## Staphylococcus aureus aldA2, Aldehyde dehydrogenase

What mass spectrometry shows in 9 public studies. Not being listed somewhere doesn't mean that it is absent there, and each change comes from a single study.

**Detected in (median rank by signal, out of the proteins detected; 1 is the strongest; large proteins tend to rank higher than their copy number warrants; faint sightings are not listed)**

cultured cells [rank 590 of 1300 (8 studies, middle half 460 to 640)]

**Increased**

500 µM 2,2-dipyridyl (6 h) vs untreated [Staphylococcus aureus USA300 LAC wild-type cells grown in TSB]: 1.6× (n=3)
6 µM L15 (5 h) vs DMSO [Staphylococcus aureus USA300 Lac (JE2) cells]: 1.5× (n=4)
16 h vs 3 h of growth [cells of Staphylococcus aureus USA300 LAC grown in TSB]: 3.4× (n=4)
cefazolin (16 µg/mL) vs untreated [Staphylococcus aureus USA300 JE2 cultures in BHI broth]: 4.3× (n=3)
growth on bovine serum vs growth on BHI [Staphylococcus aureus JE2 (MRSA) cultures grown on agar]: 1.8× (n=5)
growth in milk vs growth on BHI [Staphylococcus aureus JE2 (MRSA) cultures grown on agar]: 2.9× (n=5)
growth in milk vs growth on bovine serum [Staphylococcus aureus JE2 (MRSA) cultures grown on agar]: 1.7× (n=5)

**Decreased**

pooled human serum (2 h) vs RPMI 1640 medium (2 h) [Staphylococcus aureus strain BPH2760 cultured cells]: 1.6× (n=6)
xdrA mutant vs wild type, mid-exponential phase (5 h) [secreted proteins (TCA-precipitated culture supernatant) of Staphylococcus aureus USA300 LAC grown in TSB for 5 h]: 14× (n=3)